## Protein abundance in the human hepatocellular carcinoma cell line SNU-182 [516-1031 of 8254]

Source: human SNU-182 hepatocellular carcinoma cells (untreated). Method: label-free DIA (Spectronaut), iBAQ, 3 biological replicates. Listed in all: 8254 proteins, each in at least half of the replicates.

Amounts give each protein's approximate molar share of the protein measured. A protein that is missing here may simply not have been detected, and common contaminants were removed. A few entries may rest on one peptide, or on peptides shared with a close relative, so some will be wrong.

| Rank | Gene | Amount (%) | Seen in |
| --- | --- | --- | --- |
| 516 | TRIM28 | 0.025 | 3/3 |
| 517 | SERBP1 | 0.025 | 3/3 |
| 518 | PLEC | 0.025 | 3/3 |
| 519 | MCTS1 | 0.025 | 3/3 |
| 520 | EFTUD2 | 0.025 | 3/3 |
| 521 | ARPC2 | 0.025 | 3/3 |
| 522 | FKBP10 | 0.025 | 3/3 |
| 523 | U2AF2 | 0.025 | 3/3 |
| 524 | LMAN2 | 0.025 | 3/3 |
| 525 | SRM | 0.025 | 3/3 |
| 526 | SARNP | 0.025 | 3/3 |
| 527 | LRPPRC | 0.025 | 3/3 |
| 528 | RALB | 0.025 | 3/3 |
| 529 | LGALS3 | 0.025 | 3/3 |
| 530 | EIF4A3 | 0.025 | 3/3 |
| 531 | YWHAH | 0.024 | 3/3 |
| 532 | SNAP29 | 0.024 | 3/3 |
| 533 | EIF3F | 0.024 | 3/3 |
| 534 | CDC42 | 0.024 | 3/3 |
| 535 | HSPH1 | 0.024 | 3/3 |
| 536 | ALDH18A1 | 0.024 | 3/3 |
| 537 | DBN1 | 0.024 | 3/3 |
| 538 | EIF2S2 | 0.024 | 3/3 |
| 539 | TMED10 | 0.024 | 3/3 |
| 540 | GLRX3 | 0.024 | 3/3 |
| 541 | PSMC3 | 0.024 | 3/3 |
| 542 | PPM1F | 0.024 | 3/3 |
| 543 | CHP1 | 0.024 | 3/3 |
| 544 | VAPB | 0.024 | 3/3 |
| 545 | CTPS2 | 0.024 | 3/3 |
| 546 | PSMB3 | 0.024 | 3/3 |
| 547 | UFM1 | 0.024 | 3/3 |
| 548 | RAB6A | 0.024 | 3/3 |
| 549 | UGDH | 0.023 | 3/3 |
| 550 | TSN | 0.023 | 3/3 |
| 551 | HSD17B12 | 0.023 | 3/3 |
| 552 | TMEM109 | 0.023 | 3/3 |
| 553 | SRSF9 | 0.023 | 3/3 |
| 554 | FHL1 | 0.023 | 3/3 |
| 555 | RAB10 | 0.023 | 3/3 |
| 556 | NAP1L4 | 0.023 | 3/3 |
| 557 | AK1 | 0.023 | 3/3 |
| 558 | CYB5R3 | 0.023 | 3/3 |
| 559 | HARS1 | 0.023 | 3/3 |
| 560 | ADH5 | 0.023 | 3/3 |
| 561 | IL18 | 0.023 | 3/3 |
| 562 | TES | 0.023 | 3/3 |
| 563 | STAT1 | 0.023 | 3/3 |
| 564 | EDF1 | 0.023 | 3/3 |
| 565 | TRA2B | 0.023 | 3/3 |
| 566 | AHSA1 | 0.023 | 3/3 |
| 567 | TGFBI | 0.023 | 3/3 |
| 568 | EIF3A | 0.022 | 3/3 |
| 569 | NUDC | 0.022 | 3/3 |
| 570 | CAPRIN1 | 0.022 | 3/3 |
| 571 | RAB5A | 0.022 | 3/3 |
| 572 | SNX3 | 0.022 | 3/3 |
| 573 | CHMP5 | 0.022 | 3/3 |
| 574 | MBD1 | 0.022 | 3/3 |
| 575 | RAD23B | 0.022 | 3/3 |
| 576 | NDUFA4 | 0.022 | 3/3 |
| 577 | PRKDC | 0.022 | 3/3 |
| 578 | PSMD2 | 0.022 | 3/3 |
| 579 | PPME1 | 0.022 | 3/3 |
| 580 | UBE2M | 0.022 | 3/3 |
| 581 | ENAH | 0.022 | 3/3 |
| 582 | ESD | 0.022 | 3/3 |
| 583 | RPN2 | 0.022 | 3/3 |
| 584 | EIF3G | 0.022 | 3/3 |
| 585 | TLN1 | 0.022 | 3/3 |
| 586 | RALY | 0.021 | 3/3 |
| 587 | PAIP1 | 0.021 | 3/3 |
| 588 | FABP5 | 0.021 | 3/3 |
| 589 | PSMC4 | 0.021 | 3/3 |
| 590 | HMGB2 | 0.021 | 3/3 |
| 591 | OTUB1 | 0.021 | 3/3 |
| 592 | PSMA3 | 0.021 | 3/3 |
| 593 | MTAP | 0.021 | 3/3 |
| 594 | UBE2D2 | 0.021 | 3/3 |
| 595 | MTPN | 0.021 | 3/3 |
| 596 | NPEPPS | 0.021 | 3/3 |
| 597 | SUMO1 | 0.021 | 3/3 |
| 598 | ARPC5 | 0.021 | 3/3 |
| 599 | HDLBP | 0.021 | 3/3 |
| 600 | PSMB7 | 0.021 | 3/3 |
| 601 | PTMS | 0.02 | 3/3 |
| 602 | HADH | 0.02 | 3/3 |
| 603 | SEPTIN9 | 0.02 | 3/3 |
| 604 | NUDT21 | 0.02 | 3/3 |
| 605 | HYOU1 | 0.02 | 3/3 |
| 606 | SNRPA1 | 0.02 | 3/3 |
| 607 | CPNE1 | 0.02 | 3/3 |
| 608 | TOM1L2 | 0.02 | 3/3 |
| 609 | CTNNA1 | 0.02 | 3/3 |
| 610 | EIF3B | 0.02 | 3/3 |
| 611 | APMAP | 0.02 | 3/3 |
| 612 | PSMD14 | 0.019 | 3/3 |
| 613 | CAND1 | 0.019 | 3/3 |
| 614 | RHEB | 0.019 | 3/3 |
| 615 | SSR1 | 0.019 | 3/3 |
| 616 | AIMP1 | 0.019 | 3/3 |
| 617 | SNRPB | 0.019 | 3/3 |
| 618 | PUF60 | 0.019 | 3/3 |
| 619 | PPP1CB | 0.019 | 3/3 |
| 620 | EIF3I | 0.019 | 3/3 |
| 621 | ELAC2 | 0.019 | 3/3 |
| 622 | PPP2CB | 0.019 | 3/3 |
| 623 | GARS1 | 0.019 | 3/3 |
| 624 | DDB1 | 0.019 | 3/3 |
| 625 | SLC25A13 | 0.019 | 3/3 |
| 626 | ELOC | 0.019 | 3/3 |
| 627 | EPRS1 | 0.019 | 3/3 |
| 628 | G6PD | 0.019 | 3/3 |
| 629 | RBM14 | 0.019 | 3/3 |
| 630 | ARPC1B | 0.019 | 3/3 |
| 631 | GNB2 | 0.019 | 3/3 |
| 632 | PSMD3 | 0.019 | 3/3 |
| 633 | RBM3 | 0.019 | 3/3 |
| 634 | FKBP4 | 0.019 | 3/3 |
| 635 | LMNB1 | 0.019 | 3/3 |
| 636 | ERGIC1 | 0.019 | 3/3 |
| 637 | TOMM22 | 0.019 | 3/3 |
| 638 | ALDH3A2 | 0.019 | 3/3 |
| 639 | EIF5 | 0.018 | 3/3 |
| 640 | TMEM43 | 0.018 | 3/3 |
| 641 | PRPSAP2 | 0.018 | 3/3 |
| 642 | REXO2 | 0.018 | 3/3 |
| 643 | EIF4E | 0.018 | 3/3 |
| 644 | DDX1 | 0.018 | 3/3 |
| 645 | QARS1 | 0.018 | 3/3 |
| 646 | HNRNPR | 0.018 | 3/3 |
| 647 | PDLIM5 | 0.018 | 3/3 |
| 648 | SNU13 | 0.018 | 3/3 |
| 649 | DAD1 | 0.018 | 3/3 |
| 650 | TCEA1 | 0.018 | 3/3 |
| 651 | GRHPR | 0.018 | 3/3 |
| 652 | IDH2 | 0.018 | 3/3 |
| 653 | SF1 | 0.018 | 3/3 |
| 654 | DLD | 0.018 | 3/3 |
| 655 | BCAP31 | 0.018 | 3/3 |
| 656 | CNDP2 | 0.018 | 3/3 |
| 657 | ATP2A2 | 0.018 | 3/3 |
| 658 | ECHS1 | 0.018 | 3/3 |
| 659 | ADSS2 | 0.018 | 3/3 |
| 660 | PFKP | 0.018 | 3/3 |
| 661 | WARS1 | 0.018 | 3/3 |
| 662 | RNPEP | 0.018 | 3/3 |
| 663 | U2AF1 | 0.018 | 3/3 |
| 664 | ANP32E | 0.018 | 3/3 |
| 665 | STRAP | 0.018 | 3/3 |
| 666 | KPNA2 | 0.018 | 3/3 |
| 667 | PSME3 | 0.018 | 3/3 |
| 668 | PSMD13 | 0.018 | 3/3 |
| 669 | LIMA1 | 0.018 | 3/3 |
| 670 | SNRPA | 0.018 | 3/3 |
| 671 | MAGI3 | 0.018 | 3/3 |
| 672 | ANXA11 | 0.018 | 3/3 |
| 673 | HNRNPA0 | 0.017 | 3/3 |
| 674 | RTRAF | 0.017 | 3/3 |
| 675 | PSMD6 | 0.017 | 3/3 |
| 676 | RAB14 | 0.017 | 3/3 |
| 677 | ABCB6 | 0.017 | 3/3 |
| 678 | GDI1 | 0.017 | 3/3 |
| 679 | HNRNPUL2 | 0.017 | 3/3 |
| 680 | GPX8 | 0.017 | 3/3 |
| 681 | CORO1C | 0.017 | 3/3 |
| 682 | PSMD12 | 0.017 | 3/3 |
| 683 | GLUL | 0.017 | 3/3 |
| 684 | RSL1D1 | 0.017 | 3/3 |
| 685 | PSMD7 | 0.017 | 3/3 |
| 686 | CORO1B | 0.017 | 3/3 |
| 687 | CTSZ | 0.017 | 3/3 |
| 688 | LMAN1 | 0.017 | 3/3 |
| 689 | HPRT1 | 0.017 | 3/3 |
| 690 | PSMB4 | 0.017 | 3/3 |
| 691 | GSTM3 | 0.017 | 3/3 |
| 692 | EPHX1 | 0.017 | 3/3 |
| 693 | STOML2 | 0.017 | 3/3 |
| 694 | PARP1 | 0.017 | 3/3 |
| 695 | KARS1 | 0.017 | 3/3 |
| 696 | PDLIM4 | 0.017 | 3/3 |
| 697 | GOT1 | 0.017 | 3/3 |
| 698 | PFN2 | 0.017 | 3/3 |
| 699 | DYNC1H1 | 0.017 | 3/3 |
| 700 | VASP | 0.017 | 3/3 |
| 701 | PDCD6IP | 0.017 | 3/3 |
| 702 | ATOX1 | 0.017 | 3/3 |
| 703 | RNH1 | 0.017 | 3/3 |
| 704 | DCTN2 | 0.017 | 3/3 |
| 705 | ETFA | 0.017 | 3/3 |
| 706 | COPA | 0.017 | 3/3 |
| 707 | RNPS1 | 0.017 | 3/3 |
| 708 | EBNA1BP2 | 0.016 | 3/3 |
| 709 | UBA2 | 0.016 | 3/3 |
| 710 | GRB2 | 0.016 | 3/3 |
| 711 | UQCRC2 | 0.016 | 3/3 |
| 712 | COMMD5 | 0.016 | 3/3 |
| 713 | PSAT1 | 0.016 | 3/3 |
| 714 | NDUFB10 | 0.016 | 3/3 |
| 715 | COPS8 | 0.016 | 3/3 |
| 716 | SF3B6 | 0.016 | 3/3 |
| 717 | NAXE | 0.016 | 3/3 |
| 718 | POR | 0.016 | 3/3 |
| 719 | MAGOHB | 0.016 | 3/3 |
| 720 | RCC1 | 0.016 | 3/3 |
| 721 | COPB2 | 0.016 | 3/3 |
| 722 | AP2M1 | 0.016 | 3/3 |
| 723 | LAP3 | 0.016 | 3/3 |
| 724 | BLVRA | 0.016 | 3/3 |
| 725 | TXNL1 | 0.016 | 3/3 |
| 726 | ACAT2 | 0.016 | 3/3 |
| 727 | PAWR | 0.016 | 3/3 |
| 728 | AKR1B1 | 0.016 | 3/3 |
| 729 | BTF3L4 | 0.016 | 3/3 |
| 730 | HDGF | 0.016 | 3/3 |
| 731 | UBE2K | 0.016 | 3/3 |
| 732 | TARDBP | 0.016 | 3/3 |
| 733 | LCP1 | 0.016 | 3/3 |
| 734 | ACAT1 | 0.016 | 3/3 |
| 735 | QKI | 0.016 | 3/3 |
| 736 | TOP1 | 0.016 | 3/3 |
| 737 | SLC2A3 | 0.016 | 3/3 |
| 738 | SF3B2 | 0.016 | 3/3 |
| 739 | BZW1 | 0.016 | 3/3 |
| 740 | PFDN1 | 0.015 | 3/3 |
| 741 | DENR | 0.015 | 3/3 |
| 742 | EIF4G1 | 0.015 | 3/3 |
| 743 | SDHB | 0.015 | 3/3 |
| 744 | FKBP2 | 0.015 | 3/3 |
| 745 | PRPS2 | 0.015 | 3/3 |
| 746 | CACYBP | 0.015 | 3/3 |
| 747 | LRRC47 | 0.015 | 3/3 |
| 748 | SSRP1 | 0.015 | 3/3 |
| 749 | OCIAD1 | 0.015 | 3/3 |
| 750 | SOD2 | 0.015 | 3/3 |
| 751 | AP2S1 | 0.015 | 3/3 |
| 752 | LARS1 | 0.015 | 3/3 |
| 753 | MARS1 | 0.015 | 3/3 |
| 754 | EIF1 | 0.015 | 3/3 |
| 755 | DBI | 0.015 | 3/3 |
| 756 | NANS | 0.015 | 3/3 |
| 757 | DNAJB1 | 0.015 | 3/3 |
| 758 | NARS1 | 0.015 | 3/3 |
| 759 | CRIP2 | 0.015 | 3/3 |
| 760 | COPE | 0.015 | 3/3 |
| 761 | MANF | 0.015 | 3/3 |
| 762 | PIN1 | 0.015 | 3/3 |
| 763 | RCC2 | 0.015 | 3/3 |
| 764 | KHSRP | 0.015 | 3/3 |
| 765 | CSRP2 | 0.015 | 3/3 |
| 766 | CAVIN1 | 0.015 | 3/3 |
| 767 | P4HA1 | 0.015 | 3/3 |
| 768 | SRSF10 | 0.015 | 3/3 |
| 769 | CDKN2A | 0.015 | 3/3 |
| 770 | SRI | 0.015 | 3/3 |
| 771 | NIT2 | 0.015 | 3/3 |
| 772 | LSM6 | 0.015 | 3/3 |
| 773 | ADRM1 | 0.015 | 3/3 |
| 774 | SURF4 | 0.015 | 3/3 |
| 775 | NPC2 | 0.015 | 3/3 |
| 776 | NIPSNAP1 | 0.015 | 3/3 |
| 777 | LAMP2 | 0.015 | 3/3 |
| 778 | CSNK2A1 | 0.015 | 3/3 |
| 779 | GET3 | 0.015 | 3/3 |
| 780 | EIF3E | 0.015 | 3/3 |
| 781 | CLTA | 0.015 | 3/3 |
| 782 | SCRN1 | 0.015 | 3/3 |
| 783 | HK1 | 0.015 | 3/3 |
| 784 | PDXK | 0.015 | 3/3 |
| 785 | IMMT | 0.015 | 3/3 |
| 786 | MAP2K4 | 0.015 | 3/3 |
| 787 | QDPR | 0.015 | 3/3 |
| 788 | CDK1 | 0.014 | 3/3 |
| 789 | BUB3 | 0.014 | 3/3 |
| 790 | ATP5F1D | 0.014 | 3/3 |
| 791 | RAB5C | 0.014 | 3/3 |
| 792 | G3BP2 | 0.014 | 3/3 |
| 793 | REEP5 | 0.014 | 3/3 |
| 794 | DYNLRB2 | 0.014 | 3/3 |
| 795 | ELOB | 0.014 | 3/3 |
| 796 | COPB1 | 0.014 | 3/3 |
| 797 | SEC61B | 0.014 | 3/3 |
| 798 | ABCE1 | 0.014 | 3/3 |
| 799 | IARS1 | 0.014 | 3/3 |
| 800 | RBBP7 | 0.014 | 3/3 |
| 801 | IDH3A | 0.014 | 3/3 |
| 802 | PFDN2 | 0.014 | 3/3 |
| 803 | GNPDA1 | 0.014 | 3/3 |
| 804 | NUP205 | 0.014 | 3/3 |
| 805 | EIF3J | 0.014 | 3/3 |
| 806 | PAFAH1B3 | 0.014 | 3/3 |
| 807 | SLC25A6 | 0.014 | 3/3 |
| 808 | RSU1 | 0.014 | 3/3 |
| 809 | EIF4B | 0.014 | 3/3 |
| 810 | SYNPO | 0.014 | 3/3 |
| 811 | BRD3 | 0.014 | 3/3 |
| 812 | BSG | 0.014 | 3/3 |
| 813 | HIGD1A | 0.014 | 3/3 |
| 814 | KRAS | 0.014 | 3/3 |
| 815 | CAPN2 | 0.014 | 3/3 |
| 816 | TAX1BP3 | 0.014 | 3/3 |
| 817 | PSMD4 | 0.014 | 3/3 |
| 818 | PPP1CC | 0.014 | 3/3 |
| 819 | UQCRFS1 | 0.014 | 3/3 |
| 820 | U2SURP | 0.014 | 3/3 |
| 821 | IQGAP1 | 0.014 | 3/3 |
| 822 | SRPRB | 0.014 | 3/3 |
| 823 | TRMT112 | 0.014 | 3/3 |
| 824 | RTN4 | 0.014 | 3/3 |
| 825 | ACOT13 | 0.014 | 3/3 |
| 826 | CHTOP | 0.014 | 3/3 |
| 827 | FBL | 0.014 | 3/3 |
| 828 | RRBP1 | 0.014 | 3/3 |
| 829 | ASS1 | 0.014 | 3/3 |
| 830 | ADI1 | 0.014 | 3/3 |
| 831 | KIF5B | 0.014 | 3/3 |
| 832 | DPYSL2 | 0.014 | 3/3 |
| 833 | MTHFD1 | 0.014 | 3/3 |
| 834 | FN1 | 0.014 | 3/3 |
| 835 | EIF3D | 0.014 | 3/3 |
| 836 | MPRIP | 0.014 | 3/3 |
| 837 | RBM4B | 0.014 | 3/3 |
| 838 | SNX12 | 0.014 | 3/3 |
| 839 | ETF1 | 0.014 | 3/3 |
| 840 | RBX1 | 0.014 | 3/3 |
| 841 | EIF3C | 0.014 | 3/3 |
| 842 | CARHSP1 | 0.014 | 3/3 |
| 843 | CTPS1 | 0.014 | 3/3 |
| 844 | FARSB | 0.014 | 3/3 |
| 845 | PPIF | 0.014 | 3/3 |
| 846 | LTA4H | 0.014 | 3/3 |
| 847 | C1orf198 | 0.013 | 3/3 |
| 848 | SEC61G | 0.013 | 3/3 |
| 849 | PSMD8 | 0.013 | 3/3 |
| 850 | LYPLA1 | 0.013 | 3/3 |
| 851 | GALK1 | 0.013 | 3/3 |
| 852 | ALDH1B1 | 0.013 | 3/3 |
| 853 | ARL8A | 0.013 | 3/3 |
| 854 | UFD1 | 0.013 | 3/3 |
| 855 | PABPC4 | 0.013 | 3/3 |
| 856 | PBDC1 | 0.013 | 3/3 |
| 857 | ATAD3A | 0.013 | 3/3 |
| 858 | YARS1 | 0.013 | 3/3 |
| 859 | SRSF11 | 0.013 | 3/3 |
| 860 | UMPS | 0.013 | 3/3 |
| 861 | UBLCP1 | 0.013 | 3/3 |
| 862 | UBAP2L | 0.013 | 3/3 |
| 863 | EEF1E1 | 0.013 | 3/3 |
| 864 | MTDH | 0.013 | 3/3 |
| 865 | MRPS34 | 0.013 | 3/3 |
| 866 | AIFM1 | 0.013 | 3/3 |
| 867 | TMEM11 | 0.013 | 3/3 |
| 868 | VDAC3 | 0.013 | 3/3 |
| 869 | AASDHPPT | 0.013 | 3/3 |
| 870 | PCNP | 0.013 | 3/3 |
| 871 | PPIL1 | 0.013 | 3/3 |
| 872 | EIF3H | 0.013 | 3/3 |
| 873 | ATP5PB | 0.013 | 3/3 |
| 874 | USO1 | 0.013 | 3/3 |
| 875 | FUBP3 | 0.013 | 3/3 |
| 876 | SARS1 | 0.013 | 3/3 |
| 877 | CNPY2 | 0.013 | 3/3 |
| 878 | SERPINB6 | 0.013 | 3/3 |
| 879 | RAB21 | 0.013 | 3/3 |
| 880 | UQCRQ | 0.013 | 3/3 |
| 881 | UQCRB | 0.013 | 3/3 |
| 882 | NAPA | 0.013 | 3/3 |
| 883 | TFG | 0.013 | 3/3 |
| 884 | SCO1 | 0.013 | 3/3 |
| 885 | DNAJA1 | 0.013 | 3/3 |
| 886 | API5 | 0.013 | 3/3 |
| 887 | ARL6IP5 | 0.013 | 3/3 |
| 888 | PFKL | 0.013 | 3/3 |
| 889 | AP2B1 | 0.013 | 3/3 |
| 890 | CREB1 | 0.013 | 3/3 |
| 891 | GFPT1 | 0.013 | 3/3 |
| 892 | SEC31A | 0.013 | 3/3 |
| 893 | GART | 0.012 | 3/3 |
| 894 | LSM8 | 0.012 | 3/3 |
| 895 | PYCR1 | 0.012 | 3/3 |
| 896 | NNT | 0.012 | 3/3 |
| 897 | BTF3 | 0.012 | 3/3 |
| 898 | AKR1A1 | 0.012 | 3/3 |
| 899 | ERP44 | 0.012 | 3/3 |
| 900 | CPSF6 | 0.012 | 3/3 |
| 901 | UBXN1 | 0.012 | 3/3 |
| 902 | TMX1 | 0.012 | 3/3 |
| 903 | GIPC1 | 0.012 | 3/3 |
| 904 | DLST | 0.012 | 3/3 |
| 905 | TMX2 | 0.012 | 3/3 |
| 906 | SAE1 | 0.012 | 3/3 |
| 907 | SBDS | 0.012 | 3/3 |
| 908 | KGD4 | 0.012 | 3/3 |
| 909 | FKBP9 | 0.012 | 3/3 |
| 910 | MARCKS | 0.012 | 3/3 |
| 911 | ALDH2 | 0.012 | 3/3 |
| 912 | ARFGAP1 | 0.012 | 3/3 |
| 913 | PFDN4 | 0.012 | 3/3 |
| 914 | GPD2 | 0.012 | 3/3 |
| 915 | SF3B3 | 0.012 | 3/3 |
| 916 | H1-0 | 0.012 | 3/3 |
| 917 | VPS26A | 0.012 | 3/3 |
| 918 | NEK7 | 0.012 | 3/3 |
| 919 | DAZAP1 | 0.012 | 3/3 |
| 920 | EWSR1 | 0.012 | 3/3 |
| 921 | DDX6 | 0.012 | 3/3 |
| 922 | NSUN2 | 0.012 | 3/3 |
| 923 | DDT | 0.012 | 3/3 |
| 924 | CYC1 | 0.012 | 3/3 |
| 925 | STAU1 | 0.012 | 3/3 |
| 926 | S100A11 | 0.012 | 3/3 |
| 927 | PAK2 | 0.012 | 3/3 |
| 928 | HAUS4 | 0.012 | 3/3 |
| 929 | CAPN1 | 0.012 | 3/3 |
| 930 | C1QBP | 0.012 | 3/3 |
| 931 | CPNE3 | 0.012 | 3/3 |
| 932 | TFAM | 0.012 | 3/3 |
| 933 | CAV1 | 0.012 | 3/3 |
| 934 | VARS1 | 0.012 | 3/3 |
| 935 | CHMP4B | 0.012 | 3/3 |
| 936 | AKAP17A | 0.012 | 3/3 |
| 937 | CAD | 0.012 | 3/3 |
| 938 | MCM7 | 0.012 | 3/3 |
| 939 | RPL37A | 0.012 | 3/3 |
| 940 | TMED9 | 0.012 | 3/3 |
| 941 | SEC23A | 0.012 | 3/3 |
| 942 | ITPA | 0.012 | 3/3 |
| 943 | BANF1 | 0.012 | 3/3 |
| 944 | TBCB | 0.012 | 3/3 |
| 945 | CAPZA2 | 0.012 | 3/3 |
| 946 | TMEM33 | 0.012 | 3/3 |
| 947 | FARSA | 0.012 | 3/3 |
| 948 | DPYSL3 | 0.012 | 3/3 |
| 949 | NDUFB4 | 0.012 | 3/3 |
| 950 | CSRP1 | 0.012 | 3/3 |
| 951 | TRIP13 | 0.012 | 3/3 |
| 952 | GFUS | 0.012 | 3/3 |
| 953 | CHORDC1 | 0.011 | 3/3 |
| 954 | PCBD1 | 0.011 | 3/3 |
| 955 | GPS1 | 0.011 | 3/3 |
| 956 | PRKRA | 0.011 | 3/3 |
| 957 | MICOS13 | 0.011 | 3/3 |
| 958 | PFDN6 | 0.011 | 3/3 |
| 959 | GSN | 0.011 | 3/3 |
| 960 | PRRC1 | 0.011 | 3/3 |
| 961 | CTSC | 0.011 | 3/3 |
| 962 | MAT2B | 0.011 | 3/3 |
| 963 | EIF4A2 | 0.011 | 3/3 |
| 964 | TNPO1 | 0.011 | 3/3 |
| 965 | MARCHF5 | 0.011 | 3/3 |
| 966 | UCHL3 | 0.011 | 3/3 |
| 967 | RANGAP1 | 0.011 | 3/3 |
| 968 | SF3B1 | 0.011 | 3/3 |
| 969 | AIMP2 | 0.011 | 3/3 |
| 970 | PTPN1 | 0.011 | 3/3 |
| 971 | NSFL1C | 0.011 | 3/3 |
| 972 | TMOD3 | 0.011 | 3/3 |
| 973 | CFL2 | 0.011 | 3/3 |
| 974 | SDHA | 0.011 | 3/3 |
| 975 | RAE1 | 0.011 | 3/3 |
| 976 | COL1A2 | 0.011 | 3/3 |
| 977 | BZW2 | 0.011 | 3/3 |
| 978 | FABP3 | 0.011 | 3/3 |
| 979 | KTN1 | 0.011 | 3/3 |
| 980 | HEBP2 | 0.011 | 3/3 |
| 981 | GTF2I | 0.011 | 3/3 |
| 982 | PABPN1 | 0.011 | 3/3 |
| 983 | ASNS | 0.011 | 3/3 |
| 984 | DDX21 | 0.011 | 3/3 |
| 985 | EMD | 0.011 | 3/3 |
| 986 | EIF3K | 0.011 | 3/3 |
| 987 | ALKBH5 | 0.011 | 3/3 |
| 988 | NUDT5 | 0.011 | 3/3 |
| 989 | LSM4 | 0.011 | 3/3 |
| 990 | RAB1A | 0.011 | 3/3 |
| 991 | NAA15 | 0.011 | 3/3 |
| 992 | LYPLA2 | 0.011 | 3/3 |
| 993 | NDUFA8 | 0.011 | 3/3 |
| 994 | CSNK2B | 0.011 | 3/3 |
| 995 | CPSF7 | 0.011 | 3/3 |
| 996 | RUSF1 | 0.011 | 3/3 |
| 997 | S100A16 | 0.011 | 3/3 |
| 998 | RPRD1B | 0.011 | 3/3 |
| 999 | HMGCS1 | 0.011 | 3/3 |
| 1000 | H3-7 | 0.011 | 2/3 |
| 1001 | TFRC | 0.011 | 3/3 |
| 1002 | PSMD1 | 0.011 | 3/3 |
| 1003 | MAGED2 | 0.011 | 3/3 |
| 1004 | DNAJB11 | 0.011 | 3/3 |
| 1005 | ACSL3 | 0.011 | 3/3 |
| 1006 | HSD17B4 | 0.011 | 3/3 |
| 1007 | UPF1 | 0.011 | 3/3 |
| 1008 | GSPT1 | 0.011 | 3/3 |
| 1009 | HACD3 | 0.011 | 3/3 |
| 1010 | EIF3L | 0.011 | 3/3 |
| 1011 | PLIN3 | 0.011 | 3/3 |
| 1012 | RBM39 | 0.011 | 3/3 |
| 1013 | SALL2 | 0.011 | 3/3 |
| 1014 | MCM5 | 0.011 | 3/3 |
| 1015 | PYGB | 0.011 | 3/3 |
| 1016 | FAF2 | 0.011 | 3/3 |
| 1017 | DLAT | 0.011 | 3/3 |
| 1018 | GNAI1 | 0.011 | 3/3 |
| 1019 | SLC25A11 | 0.011 | 3/3 |
| 1020 | MIPEP | 0.011 | 3/3 |
| 1021 | BCLAF1 | 0.011 | 3/3 |
| 1022 | PEPD | 0.011 | 3/3 |
| 1023 | ALDH1A2 | 0.01 | 3/3 |
| 1024 | SNX2 | 0.01 | 3/3 |
| 1025 | LMCD1 | 0.01 | 3/3 |
| 1026 | GPX1 | 0.01 | 3/3 |
| 1027 | JPT1 | 0.01 | 3/3 |
| 1028 | MVP | 0.01 | 3/3 |
| 1029 | ACTR1A | 0.01 | 3/3 |
| 1030 | YKT6 | 0.01 | 3/3 |
| 1031 | RPA3 | 0.01 | 3/3 |